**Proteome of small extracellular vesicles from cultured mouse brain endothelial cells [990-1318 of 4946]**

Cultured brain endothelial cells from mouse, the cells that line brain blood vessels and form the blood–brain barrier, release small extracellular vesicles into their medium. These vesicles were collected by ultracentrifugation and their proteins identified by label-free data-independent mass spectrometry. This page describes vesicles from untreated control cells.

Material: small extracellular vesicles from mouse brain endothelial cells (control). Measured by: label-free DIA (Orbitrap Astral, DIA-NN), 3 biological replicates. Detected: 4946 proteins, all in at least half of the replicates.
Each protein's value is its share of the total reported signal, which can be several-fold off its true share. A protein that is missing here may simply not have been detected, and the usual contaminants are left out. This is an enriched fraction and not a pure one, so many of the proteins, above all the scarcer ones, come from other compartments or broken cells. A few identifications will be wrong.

| Rank | Gene name | Accession | Abundance (%) | Seen in | Usual location |
| --- | --- | --- | --- | --- | --- |
| 990 | Glo1 | Q9CPU0 | 0.016 | 3/3 |  |
| 991 | Prep | Q9QUR6 | 0.016 | 3/3 | cytoplasm |
| 992 | Snrnp200 | Q6P4T2 | 0.016 | 3/3 | nucleus |
| 993 | Rilpl1 | Q9JJC6 | 0.016 | 3/3 | cytoplasm and cytosol |
| 994 | Parva | Q9EPC1 | 0.016 | 3/3 | cell junction and focal adhesion |
| 995 | Rpl19 | P84099 | 0.016 | 3/3 | cytoplasm |
| 996 | Cyb5r3 | Q9DCN2 | 0.016 | 3/3 | endoplasmic reticulum and mitochondrion |
| 997 | Uap1l1 | Q3TW96 | 0.016 | 3/3 |  |
| 998 | Pitpna | P53810 | 0.016 | 3/3 | cytoplasm and nucleus |
| 999 | Rhbdf1 | Q6PIX5 | 0.016 | 3/3 | endoplasmic reticulum and Golgi |
| 1000 | Rpl13a | P19253 | 0.016 | 3/3 | cytoplasm |
| 1001 | Septin2 | P42208 | 0.016 | 3/3 | cytoplasm and cytoskeleton |
| 1002 | Mthfd1 | Q922D8 | 0.016 | 3/3 | cytoplasm |
| 1003 | Eef1b | O70251 | 0.016 | 3/3 |  |
| 1004 | Upp1 | P52624 | 0.016 | 3/3 |  |
| 1005 | Ubtf | P25976 | 0.016 | 3/3 | nucleus and nucleolus |
| 1006 | Usp47 | Q8BY87 | 0.016 | 3/3 | cytoplasm |
| 1007 | Ciao1 | Q99KN2 | 0.016 | 3/3 | cytoplasm |
| 1008 | Fam234a | Q8C0Z1 | 0.016 | 3/3 | membrane |
| 1009 | Vps4b | P46467 | 0.016 | 3/3 | late endosome membrane |
| 1010 | Fam171a1 | A2ATK9 | 0.016 | 3/3 |  |
| 1011 | Rab14 | Q91V41 | 0.016 | 3/3 | recycling endosome and early endosome membrane |
| 1012 | Stom | P54116 | 0.016 | 3/3 | cell membrane and cytoplasm |
| 1013 | Cstf1 | Q99LC2 | 0.016 | 3/3 | nucleus |
| 1014 | Igfals | P70389 | 0.016 | 3/3 | secreted and extracellular space |
| 1015 | Nop56 | Q9D6Z1 | 0.016 | 3/3 | nucleus and nucleolus |
| 1016 | Idh2 | P54071 | 0.016 | 3/3 | mitochondrion |
| 1017 | Ube2c | Q9D1C1 | 0.016 | 3/3 |  |
| 1018 | Plxnb2 | B2RXS4 | 0.016 | 3/3 | cell membrane |
| 1019 | Polr1b | P70700 | 0.016 | 3/3 | nucleus and nucleolus |
| 1020 | Gpd1 | P13707 | 0.016 | 2/3 | cytoplasm |
| 1021 | Scp2 | P32020 | 0.015 | 3/3 | cytoplasm and peroxisome |
| 1022 | Cst3 | P21460 | 0.015 | 3/3 | secreted |
| 1023 | Mcm6 | P97311 | 0.015 | 3/3 | nucleus and chromosome |
| 1024 | Acaca | Q5SWU9 | 0.015 | 3/3 | cytoplasm and cytosol |
| 1025 | Adprh | P54923 | 0.015 | 3/3 |  |
| 1026 | Egfl7 | Q9QXT5 | 0.015 | 3/3 | secreted and extracellular space |
| 1027 | Ddt | O35215 | 0.015 | 3/3 | cytoplasm |
| 1028 | Arfip1 | G5E8V9 | 0.015 | 3/3 | Golgi |
| 1029 | Lmf2 | Q8C3X8 | 0.015 | 3/3 | endoplasmic reticulum |
| 1030 | Cavin1 | O54724 | 0.015 | 3/3 | membrane and caveola |
| 1031 | Galk1 | Q9R0N0 | 0.015 | 3/3 |  |
| 1032 | Arhgef2 | Q60875 | 0.015 | 3/3 | cytoplasm and cytoskeleton |
| 1033 | Gnaq | P21279 | 0.015 | 3/3 | cell membrane and Golgi |
| 1034 | Arhgap1 | Q5FWK3 | 0.015 | 3/3 | cytoplasm |
| 1035 | Qars1 | Q8BML9 | 0.015 | 3/3 | cytoplasm and cytosol |
| 1036 | Map4k4 | P97820 | 0.015 | 3/3 | cytoplasm |
| 1037 | Shmt2 | Q9CZN7 | 0.015 | 3/3 | mitochondrion and cytoplasm |
| 1038 | Sema3g | Q4LFA9 | 0.015 | 3/3 | secreted |
| 1039 | Ptges3 | Q9R0Q7 | 0.015 | 3/3 | cytoplasm |
| 1040 | Ddx1 | Q91VR5 | 0.015 | 3/3 | nucleus and cytoplasm |
| 1041 | Pdhb | Q9D051 | 0.015 | 3/3 | mitochondrion |
| 1042 | Stk16 | O88697 | 0.015 | 3/3 | cytoplasm and perinuclear region |
| 1043 | Pfkl | P12382 | 0.015 | 3/3 | cytoplasm |
| 1044 | Dpysl3 | Q62188 | 0.015 | 3/3 | cytoplasm and cell projection |
| 1045 | Rpl35a | O55142 | 0.015 | 3/3 | cytoplasm |
| 1046 | Vps25 | Q9CQ80 | 0.015 | 3/3 | cytoplasm and endosome membrane |
| 1047 | Mthfd1l | Q3V3R1 | 0.015 | 3/3 | mitochondrion |
| 1048 | Sacs | Q9JLC8 | 0.015 | 3/3 | cytoplasm |
| 1049 | Nup54 | Q8BTS4 | 0.015 | 3/3 | nucleus and nuclear pore complex |
| 1050 | Rpl26 | P61255 | 0.015 | 3/3 | cytoplasm |
| 1051 | Dcaf1 | Q80TR8 | 0.015 | 3/3 | cytoplasm and nucleus |
| 1052 | Cdh5 | P55284 | 0.015 | 3/3 | cell junction and adherens junction |
| 1053 | Eif2s3x | Q9Z0N1 | 0.015 | 3/3 | cytoplasm and cytosol |
| 1054 | Ppp1cc | P63087 | 0.015 | 3/3 | cytoplasm and nucleus |
| 1055 | Pygb | Q8CI94 | 0.015 | 3/3 |  |
| 1056 | Angpt2 | O35608 | 0.015 | 3/3 | secreted |
| 1057 | Cycs | P62897 | 0.015 | 3/3 | mitochondrion |
| 1058 | C1ra | Q8CG16 | 0.015 | 3/3 | secreted and cell surface |
| 1059 | Epn1 | Q80VP1 | 0.015 | 3/3 | cytoplasm and cell membrane |
| 1060 | Eloc | P83940 | 0.015 | 3/3 | nucleus |
| 1061 | Cpsf2 | O35218 | 0.015 | 3/3 | nucleus |
| 1062 | Scarb2 | O35114 | 0.015 | 3/3 | lysosome |
| 1063 | Crip2 | Q9DCT8 | 0.015 | 3/3 |  |
| 1064 | Eif4e | P63073 | 0.015 | 3/3 | cytoplasm and p-body |
| 1065 | Arrdc1 | Q99KN1 | 0.015 | 3/3 | cell membrane |
| 1066 | Gsta4 | P24472 | 0.014 | 3/3 | cytoplasm |
| 1067 | Atp7a | Q64430 | 0.014 | 3/3 | Golgi and cell membrane |
| 1068 | M6pr | P24668 | 0.014 | 3/3 | lysosome |
| 1069 | Usp24 | B1AY13 | 0.014 | 3/3 |  |
| 1070 | Rad23b | P54728 | 0.014 | 3/3 | nucleus and cytoplasm |
| 1071 | Vps26b | Q8C0E2 | 0.014 | 3/3 | cytoplasm and membrane |
| 1072 | Grk2 | Q99MK8 | 0.014 | 3/3 | cytoplasm and cell membrane |
| 1073 | Pls3 | Q99K51 | 0.014 | 3/3 | cytoplasm |
| 1074 | Mcm2 | P97310 | 0.014 | 3/3 | nucleus and chromosome |
| 1075 | Dpp9 | Q8BVG4 | 0.014 | 3/3 | cytoplasm and cytosol |
| 1076 | Aco2 | Q99KI0 | 0.014 | 3/3 | mitochondrion |
| 1077 | Hnrnph1 | O35737 | 0.014 | 3/3 | nucleus and nucleoplasm |
| 1078 | Lmbrd1 | Q8K0B2 | 0.014 | 3/3 | endoplasmic reticulum and lysosome |
| 1079 | Apoe | P08226 | 0.014 | 3/3 | secreted and extracellular space |
| 1080 | Hpcal1 | P62748 | 0.014 | 3/3 | membrane |
| 1081 | Cul4b | A2A432 | 0.014 | 3/3 | cytoplasm and nucleus |
| 1082 | Tpd52 | Q62393 | 0.014 | 3/3 |  |
| 1083 | Tpr | F6ZDS4 | 0.014 | 3/3 | nucleus and nuclear pore complex |
| 1084 | Dync1i2 | O88487 | 0.014 | 3/3 | cytoplasm and cytoskeleton |
| 1085 | Hnrnpf | Q9Z2X1 | 0.014 | 3/3 | nucleus and nucleoplasm |
| 1086 | Basp1 | Q91XV3 | 0.014 | 3/3 | cell membrane and cell projection |
| 1087 | Dtx3l | Q3UIR3 | 0.014 | 3/3 | cytoplasm and nucleus |
| 1088 | Gla | P51569 | 0.014 | 3/3 | lysosome |
| 1089 | Hnrnpab | Q99020 | 0.014 | 3/3 | nucleus and cytoplasm |
| 1090 | Ddr2 | Q62371 | 0.014 | 3/3 | cell membrane |
| 1091 | Emcn | Q9R0H2 | 0.014 | 3/3 | membrane |
| 1092 | Sart3 | Q9JLI8 | 0.014 | 3/3 | nucleus and nucleoplasm |
| 1093 | Lama5 | Q61001 | 0.014 | 3/3 | secreted and extracellular space |
| 1094 | Eif2a | Q8BJW6 | 0.014 | 3/3 |  |
| 1095 | Ctbs | Q8R242 | 0.014 | 3/3 | lysosome |
| 1096 | Tinagl1 | Q99JR5 | 0.014 | 3/3 | secreted |
| 1097 | Rraga | Q80X95 | 0.014 | 3/3 | cytoplasm and nucleus |
| 1098 | Cul3 | Q9JLV5 | 0.014 | 3/3 | nucleus and Golgi |
| 1099 | Igf2r | Q07113 | 0.014 | 3/3 | Golgi and endosome membrane |
| 1100 | Hmcn1 | D3YXG0 | 0.014 | 3/3 | secreted and extracellular space |
| 1101 | Gng11 | P61953 | 0.014 | 3/3 | cell membrane |
| 1102 | Enoph1 | Q8BGB7 | 0.014 | 3/3 | cytoplasm and nucleus |
| 1103 | Sin3a | Q60520 | 0.014 | 3/3 | nucleus and nucleolus |
| 1104 | Snx9 | Q91VH2 | 0.014 | 3/3 | cytoplasmic vesicle membrane and cell membrane |
| 1105 | Cbx5 | Q61686 | 0.014 | 3/3 | nucleus and chromosome |
| 1106 | Arih1 | Q9Z1K5 | 0.014 | 3/3 | cytoplasm and nucleus |
| 1107 | Qdpr | Q8BVI4 | 0.014 | 3/3 |  |
| 1108 | Hnrnpl | Q8R081 | 0.014 | 3/3 | nucleus and nucleoplasm |
| 1109 | Brd4 | Q9ESU6 | 0.014 | 3/3 | nucleus and chromosome |
| 1110 | Chd4 | Q6PDQ2 | 0.014 | 3/3 | nucleus and cytoplasm |
| 1111 | Pik3c3 | Q6PF93 | 0.014 | 3/3 | midbody and late endosome |
| 1112 | C1qtnf3 | Q9ES30 | 0.014 | 3/3 | secreted |
| 1113 | Hspa13 | Q8BM72 | 0.014 | 3/3 | microsome and endoplasmic reticulum |
| 1114 | Supt5h | O55201 | 0.014 | 3/3 | nucleus |
| 1115 | Prpf4 | Q9DAW6 | 0.014 | 3/3 | nucleus |
| 1116 | Xpo7 | Q9EPK7 | 0.014 | 3/3 | cytoplasm and nucleus |
| 1117 | Adgrl2 | Q8JZZ7 | 0.014 | 3/3 | postsynaptic cell membrane |
| 1118 | Ube2d3 | P61079 | 0.014 | 3/3 | cell membrane and endosome membrane |
| 1119 | Tsku | Q8CBR6 | 0.014 | 3/3 | secreted |
| 1120 | Rad21 | Q61550 | 0.014 | 3/3 | nucleus and chromosome |
| 1121 | Suz12 | Q80U70 | 0.014 | 3/3 | nucleus and chromosome |
| 1122 | Eif2ak4 | Q9QZ05 | 0.014 | 3/3 | cytoplasm |
| 1123 | Saal1 | Q9D2C2 | 0.014 | 3/3 | nucleus |
| 1124 | Iars1 | Q8BU30 | 0.013 | 3/3 | cytoplasm and cytosol |
| 1125 | Dctn2 | Q99KJ8 | 0.013 | 3/3 | cytoplasm and cytoskeleton |
| 1126 | Ppp6r3 | Q922D4 | 0.013 | 3/3 | cytoplasm and nucleus |
| 1127 | Zzef1 | Q5SSH7 | 0.013 | 3/3 |  |
| 1128 | Col18a1 | P39061 | 0.013 | 3/3 | secreted and extracellular space |
| 1129 | Glipr2 | Q9CYL5 | 0.013 | 3/3 | Golgi |
| 1130 | Eppk1 | Q8R0W0 | 0.013 | 3/3 | cytoplasm and cytoskeleton |
| 1131 | Uchl4 | P58321 | 0.013 | 3/3 | cytoplasm |
| 1132 | Irgm1 | Q60766 | 0.013 | 3/3 | Golgi and cell membrane |
| 1133 | Col4a1 | P02463 | 0.013 | 3/3 | secreted and extracellular space |
| 1134 | Pip4k2a | O70172 | 0.013 | 3/3 | cell membrane and nucleus |
| 1135 | Hook3 | Q8BUK6 | 0.013 | 3/3 | cytoplasm and cytoskeleton |
| 1136 | Psmg3 | Q9CZH3 | 0.013 | 3/3 |  |
| 1137 | Arhgap17 | Q3UIA2 | 0.013 | 3/3 | membrane and cytoplasm |
| 1138 | Prl2c2 | P04095 | 0.013 | 3/3 | secreted and endoplasmic reticulum |
| 1139 | Pcmtd1 | P59913 | 0.013 | 3/3 | cytoplasm and membrane |
| 1140 | Tbc1d15 | Q9CXF4 | 0.013 | 3/3 | cytoplasm |
| 1141 | Map2k4 | P47809 | 0.013 | 3/3 | cytoplasm and nucleus |
| 1142 | Ints4 | Q8CIM8 | 0.013 | 3/3 | nucleus and cytoplasm |
| 1143 | Tmem192 | Q9CXT7 | 0.013 | 3/3 | lysosome and late endosome |
| 1144 | Rheb | Q921J2 | 0.013 | 3/3 | endomembrane system and lysosome |
| 1145 | Eif3k | Q9DBZ5 | 0.013 | 3/3 | nucleus and cytoplasm |
| 1146 | Echs1 | Q8BH95 | 0.013 | 3/3 | mitochondrion |
| 1147 | Capn2 | O08529 | 0.013 | 3/3 | cytoplasm and cell membrane |
| 1148 | Diaph2 | O70566 | 0.013 | 3/3 |  |
| 1149 | Mapk14 | P47811 | 0.013 | 3/3 | cytoplasm and nucleus |
| 1150 | Nup205 | B9EJ54 | 0.013 | 3/3 |  |
| 1151 | Calr | P14211 | 0.013 | 3/3 | endoplasmic reticulum and cytoplasm |
| 1152 | Arpc5 | Q9CPW4 | 0.013 | 3/3 | cytoplasm and cytoskeleton |
| 1153 | Cnot1 | Q6ZQ08 | 0.013 | 3/3 | cytoplasm and p-body |
| 1154 | Camk2g | Q923T9 | 0.013 | 3/3 | sarcoplasmic reticulum membrane |
| 1155 | Ptpn11 | P35235 | 0.013 | 3/3 | cytoplasm |
| 1156 | Stat6 | P52633 | 0.013 | 3/3 | cytoplasm and nucleus |
| 1157 | Tnpo1 | Q8BFY9 | 0.013 | 3/3 | cytoplasm and nucleus |
| 1158 | Itga6 | Q61739 | 0.013 | 3/3 | cell membrane |
| 1159 | Edc4 | Q3UJB9 | 0.013 | 3/3 | cytoplasm and p-body |
| 1160 | Mta1 | Q8K4B0 | 0.013 | 3/3 | nucleus and cytoplasm |
| 1161 | Hpf1 | Q8CFE2 | 0.013 | 3/3 | chromosome and nucleus |
| 1162 | Vamp7 | P70280 | 0.013 | 3/3 | cytoplasmic vesicle and secretory vesicle membrane |
| 1163 | Ap3b1 | Q9Z1T1 | 0.013 | 3/3 | cytoplasmic vesicle and clathrin-coated vesicle membrane |
| 1164 | Clip1 | Q922J3 | 0.013 | 3/3 | cytoplasm and cytoskeleton |
| 1165 | Gprc5b | Q923Z0 | 0.013 | 3/3 | cell membrane and cytoplasmic vesicle membrane |
| 1166 | Rpl8 | P62918 | 0.013 | 3/3 | cytoplasm |
| 1167 | Hnrnpd | Q60668 | 0.013 | 3/3 | nucleus and cytoplasm |
| 1168 | Zswim8 | Q3UHH1 | 0.013 | 3/3 | cytoplasm and cytosol |
| 1169 | Wdr13 | Q91V09 | 0.013 | 3/3 | nucleus |
| 1170 | Aldh2 | P47738 | 0.013 | 3/3 | mitochondrion |
| 1171 | Ddx6 | P54823 | 0.013 | 3/3 | cytoplasm and p-body |
| 1172 | Ppp1cb | P62141 | 0.013 | 3/3 | cytoplasm and nucleus |
| 1173 | Serpinb6 | Q60854 | 0.013 | 3/3 | cytoplasm |
| 1174 | Steap2 | Q8BWB6 | 0.013 | 3/3 | cell membrane and endosome membrane |
| 1175 | Fxr1 | Q61584 | 0.013 | 3/3 | cytoplasm and cytoplasmic ribonucleoprotein granule |
| 1176 | Ctsl | P06797 | 0.013 | 3/3 | lysosome and apical cell membrane |
| 1177 | Tbc1d10b | Q8BHL3 | 0.013 | 3/3 | cytoplasm |
| 1178 | Prkd2 | Q8BZ03 | 0.013 | 3/3 | cytoplasm and cell membrane |
| 1179 | Rpl31 | P62900 | 0.013 | 3/3 | cytoplasm |
| 1180 | Ap2m1 | P84091 | 0.013 | 3/3 | cell membrane and membrane |
| 1181 | Ppp3ca | P63328 | 0.013 | 3/3 | cytoplasm and cell membrane |
| 1182 | Pak4 | Q8BTW9 | 0.013 | 3/3 | cytoplasm |
| 1183 | Rpl28 | P41105 | 0.013 | 3/3 | cytoplasm |
| 1184 | Rhbdf2 | Q80WQ6 | 0.013 | 3/3 | endoplasmic reticulum |
| 1185 | Hadha | Q8BMS1 | 0.013 | 3/3 | mitochondrion |
| 1186 | Wdr77 | Q99J09 | 0.013 | 3/3 | nucleus and cytoplasm |
| 1187 | Lima1 | Q9ERG0 | 0.012 | 3/3 | cytoplasm and cell junction |
| 1188 | Arpc1b | Q9WV32 | 0.012 | 3/3 | cytoplasm and cytoskeleton |
| 1189 | G3bp1 | P97855 | 0.012 | 3/3 | cytoplasm and cytosol |
| 1190 | Psat1 | Q99K85 | 0.012 | 3/3 |  |
| 1191 | Dnm1l | Q8K1M6 | 0.012 | 3/3 | cytoplasm and cytosol |
| 1192 | Lrch4 | Q921G6 | 0.012 | 3/3 | cell membrane |
| 1193 | Vamp3 | P63024 | 0.012 | 3/3 | early endosome membrane and recycling endosome membrane |
| 1194 | Acss2 | Q9QXG4 | 0.012 | 3/3 | cytoplasm and cytosol |
| 1195 | Tgm2 | P21981 | 0.012 | 3/3 | cytoplasm and cytosol |
| 1196 | Dnase1l1 | Q9D7J6 | 0.012 | 3/3 | endoplasmic reticulum |
| 1197 | Srp54 | P14576 | 0.012 | 3/3 | nucleus and cytoplasm |
| 1198 | Ube4a | E9Q735 | 0.012 | 3/3 | cytoplasm |
| 1199 | Glul | P15105 | 0.012 | 3/3 | cytoplasm and cytosol |
| 1200 | Nans | Q99J77 | 0.012 | 3/3 | cytoplasm |
| 1201 | Cand1 | Q6ZQ38 | 0.012 | 3/3 | cytoplasm and nucleus |
| 1202 | Prps2 | Q9CS42 | 0.012 | 3/3 |  |
| 1203 | Man2b1 | O09159 | 0.012 | 3/3 | lysosome |
| 1204 | Raet1d | Q9JI58 | 0.012 | 3/3 | cell membrane |
| 1205 | Itgb3 | O54890 | 0.012 | 3/3 | cell membrane and cell projection |
| 1206 | Procr | Q64695 | 0.012 | 3/3 | membrane |
| 1207 | Tubgcp6 | G5E8P0 | 0.012 | 3/3 | cytoplasm and cytoskeleton |
| 1208 | Slc25a3 | Q8VEM8 | 0.012 | 3/3 | mitochondrion |
| 1209 | Hspa14 | Q99M31 | 0.012 | 3/3 | cytoplasm and cytosol |
| 1210 | Dync1li1 | Q8R1Q8 | 0.012 | 3/3 | cytoplasm and chromosome |
| 1211 | Nif3l1 | Q9EQ80 | 0.012 | 3/3 | cytoplasm and nucleus |
| 1212 | Gfus | P23591 | 0.012 | 3/3 |  |
| 1213 | Ikbkg | O88522 | 0.012 | 3/3 | cytoplasm and nucleus |
| 1214 | Plod1 | Q9R0E2 | 0.012 | 3/3 | rough endoplasmic reticulum membrane |
| 1215 | Abcf2 | Q99LE6 | 0.012 | 3/3 |  |
| 1216 | B4galt1 | P15535 | 0.012 | 3/3 | Golgi and cell membrane |
| 1217 | Rasa1 | E9PYG6 | 0.012 | 3/3 |  |
| 1218 | Sec23b | Q9D662 | 0.012 | 3/3 | cytoplasmic vesicle and copii-coated vesicle membrane |
| 1219 | Pafah1b2 | Q61206 | 0.012 | 3/3 | cytoplasm |
| 1220 | Plxna2 | P70207 | 0.012 | 3/3 | cell membrane |
| 1221 | Tmc6 | Q7TN60 | 0.012 | 3/3 | endoplasmic reticulum |
| 1222 | Cluh | Q5SW19 | 0.012 | 3/3 | cytoplasm and cytoplasmic granule |
| 1223 | Mta2 | Q9R190 | 0.012 | 3/3 | nucleus |
| 1224 | Tanc1 | Q0VGY8 | 0.012 | 3/3 | postsynaptic density |
| 1225 | Efr3b | Q6ZQ18 | 0.012 | 2/3 | cell membrane and cytoplasm |
| 1226 | Setd3 | Q91WC0 | 0.012 | 3/3 | cytoplasm and nucleus |
| 1227 | Mpp1 | P70290 | 0.012 | 3/3 | cell membrane and cell projection |
| 1228 | Sec24b | Q80ZX0 | 0.012 | 3/3 |  |
| 1229 | Chmp3 | Q9CQ10 | 0.012 | 3/3 | cytoplasm and cytosol |
| 1230 | Shroom2 | A2ALU4 | 0.012 | 3/3 | apical cell membrane and cell junction |
| 1231 | Paics | Q9DCL9 | 0.012 | 3/3 |  |
| 1232 | Naa10 | Q9QY36 | 0.012 | 3/3 | cytoplasm and nucleus |
| 1233 | Eif2b1 | Q99LC8 | 0.012 | 3/3 | cytoplasm and cytosol |
| 1234 | Fgd5 | Q80UZ0 | 0.012 | 3/3 | cytoplasm and cytoskeleton |
| 1235 | Nudt21 | Q9CQF3 | 0.012 | 3/3 | nucleus and cytoplasm |
| 1236 | Ecm1 | Q61508 | 0.012 | 3/3 | secreted and extracellular space |
| 1237 | Slc39a6 | Q8C145 | 0.012 | 3/3 | cell membrane and cell projection |
| 1238 | Snrpe | P62305 | 0.012 | 3/3 | cytoplasm and cytosol |
| 1239 | Flii | Q9JJ28 | 0.012 | 3/3 | nucleus and cytoplasm |
| 1240 | Adsl | P54822 | 0.012 | 3/3 |  |
| 1241 | Arap1 | Q4LDD4 | 0.012 | 3/3 | cytoplasm and Golgi |
| 1242 | Uba6 | Q8C7R4 | 0.012 | 3/3 |  |
| 1243 | Htt | P42859 | 0.012 | 3/3 | cytoplasm and nucleus |
| 1244 | Mettl13 | Q91YR5 | 0.012 | 3/3 | cytoplasm and nucleus |
| 1245 | Hibadh | Q99L13 | 0.012 | 3/3 | mitochondrion |
| 1246 | Trmt1l | A2RSY6 | 0.012 | 3/3 | nucleus and nucleolus |
| 1247 | Atp5f1c | Q91VR2 | 0.012 | 3/3 | mitochondrion |
| 1248 | Coro1b | Q9WUM3 | 0.012 | 3/3 | cytoplasm and cytoskeleton |
| 1249 | Wasf2 | Q8BH43 | 0.012 | 3/3 | cytoplasm and cytoskeleton |
| 1250 | Phf11 | A6H5X4 | 0.012 | 3/3 | nucleus |
| 1251 | Dnaja3 | Q99M87 | 0.012 | 3/3 | mitochondrion and cytoplasm |
| 1252 | Bag6 | Q9Z1R2 | 0.012 | 3/3 | cytoplasm and cytosol |
| 1253 | Dhx9 | O70133 | 0.012 | 3/3 | nucleus and nucleoplasm |
| 1254 | Eif6 | O55135 | 0.012 | 3/3 | cytoplasm and nucleus |
| 1255 | Map3k4 | O08648 | 0.012 | 3/3 | cytoplasm and perinuclear region |
| 1256 | Heatr1 | G3X9B1 | 0.012 | 3/3 |  |
| 1257 | Rps14 | P62264 | 0.012 | 3/3 | cytoplasm and nucleus |
| 1258 | Ap3d1 | O54774 | 0.012 | 3/3 | cytoplasm and Golgi |
| 1259 | Ubfd1 | Q78JW9 | 0.012 | 3/3 |  |
| 1260 | Stxbp3 | Q60770 | 0.012 | 3/3 | cytoplasm and cytosol |
| 1261 | Slc1a4 | O35874 | 0.012 | 3/3 | membrane and melanosome |
| 1262 | Cd38 | P56528 | 0.012 | 3/3 | membrane |
| 1263 | Rab8b | P61028 | 0.012 | 3/3 | cell membrane and cytoplasmic vesicle |
| 1264 | Prmt3 | Q922H1 | 0.012 | 3/3 | cytoplasm and cytosol |
| 1265 | Scfd1 | Q8BRF7 | 0.012 | 3/3 | cytoplasm and endoplasmic reticulum |
| 1266 | Prom1 | O54990 | 0.012 | 3/3 | apical cell membrane and cell projection |
| 1267 | Slc30a1 | Q60738 | 0.012 | 3/3 | cell membrane and basolateral cell membrane |
| 1268 | Brk1 | Q91VR8 | 0.012 | 3/3 | cytoplasm and cytoskeleton |
| 1269 | Cope | O89079 | 0.012 | 3/3 | cytoplasm and Golgi |
| 1270 | Ddah2 | Q99LD8 | 0.012 | 3/3 | cytoplasm and mitochondrion |
| 1271 | Aimp1 | P31230 | 0.012 | 3/3 | nucleus and cytoplasm |
| 1272 | Dph5 | Q9CWQ0 | 0.012 | 3/3 |  |
| 1273 | Tab1 | Q8CF89 | 0.012 | 3/3 | cytoplasm and cytosol |
| 1274 | Lhfpl6 | Q8BM86 | 0.012 | 3/3 | membrane |
| 1275 | Dstn | Q9R0P5 | 0.012 | 3/3 |  |
| 1276 | Npr2 | Q6VVW5 | 0.011 | 3/3 | cell membrane |
| 1277 | Trmt44 | Q9D2Q2 | 0.011 | 3/3 | cytoplasm |
| 1278 | Hexb | P20060 | 0.011 | 3/3 | lysosome and cytoplasmic vesicle |
| 1279 | Hdac1 | O09106 | 0.011 | 3/3 | nucleus |
| 1280 | Arpc2 | Q9CVB6 | 0.011 | 3/3 | cytoplasm and cytoskeleton |
| 1281 | Mtap | Q9CQ65 | 0.011 | 3/3 | cytoplasm and nucleus |
| 1282 | Vdac1 | Q60932 | 0.011 | 3/3 | mitochondrion and cell membrane |
| 1283 | Usp14 | Q9JMA1 | 0.011 | 3/3 | cytoplasm and cell membrane |
| 1284 | Rock2 | P70336 | 0.011 | 3/3 | cytoplasm and cell membrane |
| 1285 | Wdr82 | Q8BFQ4 | 0.011 | 3/3 | nucleus and chromosome |
| 1286 | Rpn1 | Q91YQ5 | 0.011 | 3/3 | endoplasmic reticulum |
| 1287 | Hspa4 | Q61316 | 0.011 | 3/3 | cytoplasm |
| 1288 | Igf2bp2 | Q5SF07 | 0.011 | 3/3 | nucleus and cytoplasm |
| 1289 | Ppid | Q9CR16 | 0.011 | 3/3 | cytoplasm and nucleus |
| 1290 | Mrc2 | Q64449 | 0.011 | 3/3 | membrane |
| 1291 | Twf1 | Q91YR1 | 0.011 | 3/3 | cytoplasm and cytoskeleton |
| 1292 | Itpa | Q9D892 | 0.011 | 3/3 | cytoplasm |
| 1293 | Thop1 | Q8C1A5 | 0.011 | 3/3 | cytoplasm |
| 1294 | Coch | Q62507 | 0.011 | 3/3 | secreted and extracellular space |
| 1295 | Ktn1 | Q61595 | 0.011 | 3/3 | endoplasmic reticulum |
| 1296 | Timm13 | P62075 | 0.011 | 3/3 | mitochondrion |
| 1297 | Uqcrc1 | Q9CZ13 | 0.011 | 3/3 | mitochondrion |
| 1298 | Rbmx | Q9WV02 | 0.011 | 3/3 | nucleus |
| 1299 | Ruvbl2 | Q9WTM5 | 0.011 | 3/3 | nucleus and nucleoplasm |
| 1300 | Xpnpep1 | Q6P1B1 | 0.011 | 3/3 | cytoplasm and cytosol |
| 1301 | Lig1 | P37913 | 0.011 | 3/3 | nucleus |
| 1302 | Mcm3 | P25206 | 0.011 | 3/3 | nucleus and chromosome |
| 1303 | Acp1 | Q9D358 | 0.011 | 3/3 | cytoplasm |
| 1304 | Clu | Q06890 | 0.011 | 3/3 | secreted and nucleus |
| 1305 | Pnp | P23492 | 0.011 | 3/3 | cytoplasm |
| 1306 | Cog5 | Q8C0L8 | 0.011 | 3/3 | cytoplasm and cytosol |
| 1307 | Lars1 | Q8BMJ2 | 0.011 | 3/3 | cytoplasm |
| 1308 | Ptar1 | A0A494B9V8 | 0.011 | 3/3 |  |
| 1309 | Atp1b1 | P14094 | 0.011 | 3/3 | cell membrane and apical cell membrane |
| 1310 | Akr1b8 | P45377 | 0.011 | 3/3 | cytoplasm |
| 1311 | Ntn4 | Q9JI33 | 0.011 | 3/3 | secreted and extracellular space |
| 1312 | Xrn2 | Q9DBR1 | 0.011 | 3/3 | nucleus and nucleolus |
| 1313 | Lasp1 | Q61792 | 0.011 | 3/3 | cytoplasm and cell cortex |
| 1314 | Sulf2 | Q8CFG0 | 0.011 | 3/3 | endoplasmic reticulum and Golgi |
| 1315 | Epha2 | Q03145 | 0.011 | 3/3 | cell membrane and cell projection |
| 1316 | Tlr3 | Q99MB1 | 0.011 | 3/3 | endoplasmic reticulum and endosome membrane |
| 1317 | Cpne8 | Q9DC53 | 0.011 | 3/3 |  |
| 1318 | Cmas | Q99KK2 | 0.011 | 3/3 | nucleus |